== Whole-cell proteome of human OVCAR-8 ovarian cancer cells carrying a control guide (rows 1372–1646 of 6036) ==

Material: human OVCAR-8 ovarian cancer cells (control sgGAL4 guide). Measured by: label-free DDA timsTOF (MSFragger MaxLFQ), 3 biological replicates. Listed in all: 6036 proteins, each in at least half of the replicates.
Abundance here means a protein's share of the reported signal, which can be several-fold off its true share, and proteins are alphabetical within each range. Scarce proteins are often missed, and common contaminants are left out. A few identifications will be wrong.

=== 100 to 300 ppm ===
* ABCD3
* ACADM
* ACAT2
* ACP1
* ADSL
* ADSS2
* AGTRAP
* AK1
* ALCAM
* ALDH2
* ANO10
* AP2M1
* AP3S1
* AQR
* ARL6IP1
* ARPC5
* ASNS
* ATG7
* ATP2B4
* ATP5PB
* ATP6V1B2
* ATXN10
* BAX
* BCR
* BMS1
* BTAF1
* BTF3L4
* C11orf98
* C12orf57
* CAMK2G
* CAP2
* CARD10
* CARS1
* CBL
* CBS
* CBX5
* CD47
* CD81
* CELF1
* CHLSN
* CHMP4B
* CHRAC1
* CIRBP
* CLPB
* CNOT1
* CNP
* COMT
* COPS5
* CPSF6
* CRK
* CSNK1A1
* CTBP2
* CTNND1
* CUL2
* CUL4A
* DAD1
* DCK
* DCTN4
* DDX46
* DDX50
* DECR1
* DNAAF5
* DNAJB1
* DNAJB4
* DNAJB6
* DNAJC7
* DNM1L
* DNPH1
* DPP3
* DPYSL3
* DRAP1
* DTYMK
* EDC4
* EGFR
* EIF1B
* EIF3K
* EIF4E2
* EIF4G3
* ELAC2
* ELOB
* EMP3
* ENOPH1
* EPB41L2
* ERGIC1
* ETFB
* ETHE1
* EVL
* EXOSC6
* EXOSC9
* FAHD1
* FAHD2A
* FAM162A
* FDX1
* FERMT2
* FOXK1
* GALK1
* GALNT2
* GFM2
* GIGYF2
* GNB4
* GNG5
* GNL3
* GNPDA1
* GOLGB1
* GPKOW
* GRSF1
* GTPBP4
* H1-0
* HAT1
* HMGB3
* HMMR
* HOOK3
* HSD17B4
* HSPA13
* HSPA2
* HSPBP1
* IDH2
* IDH3B
* ILK
* JUP
* KPNA2
* LMAN1
* LNPEP
* LUC7L
* MACROD1
* MAN2A1
* MAP1LC3B2
* MAPK8
* MED24
* MEMO1
* METAP1
* MGAT5
* MKI67
* MOGS
* MPHOSPH10
* MPST
* MRPS22
* MRPS34
* MSH2
* MTFR1L
* MTOR
* MYCBP2
* MYO6
* NAA10
* NAPG
* NCDN
* NCEH1
* NDRG1
* NDUFA13
* NDUFAF4
* NES
* NFKB1
* NFKB2
* NIBAN2
* NKX2-1
* NLE1
* NME4
* NOP2
* NPM3
* NSDHL
* NSF
* NT5DC1
* NUCKS1
* NUDCD2
* NUP153
* NUP205
* NUP98
* OGDH
* OS9
* OSBPL9
* P4HA1
* PARP4
* PDCD4
* PDHX
* PDLIM7
* PFDN1
* PGAM5
* PGP
* PIAS1
* PIK3R4
* PITPNB
* PITPNM1
* PLCB3
* PM20D2
* POFUT1
* PPIAL4A
* PPM1A
* PPM1G
* PPP1R12A
* PPP2R2A
* PPP2R5D
* PRKAB1
* PRPS1
* PSAT1
* PSMD13
* PTK2
* PTPN1
* PTPN11
* PWP1
* QRICH1
* RAB1A
* RAB21
* RAB5A
* RAB8A
* RAP1A
* RASA2
* RBM28
* RBM3
* RECQL
* RELCH
* RFC4
* RFC5
* RIPOR1
* RPP30
* RPRD1B
* RRAS
* RSF1
* RWDD1
* SCAMP3
* SCFD1
* SCO1
* SEC31A
* SEPHS1
* SEPTIN11
* SF1
* SF3B5
* SF3B6
* SH3GLB2
* SKIC8
* SMARCA5
* SMC1A
* SMC2
* SNX1
* SNX5
* SOAT1
* SPTBN2
* SRP54
* SRSF11
* SRSF5
* STAM
* SUCLA2
* SULT1A3
* SYAP1
* TAF15
* TAPBP
* TCOF1
* TECR
* THEM6
* THOC2
* TIAL1
* TIGAR
* TMED2
* TMEM205
* TMEM263
* TOMM34
* TOR1AIP2
* TRIP10
* TTC1
* TUBG1
* TXN2
* UBE3C
* UGGT1
* UNC45A
* UPF1
* UQCRH
* USP28
* VAMP3
* VPS4A
* VPS51
* WNK1
* XAB2
* XRN2
* YKT6
* ZFPL1
* ZNF207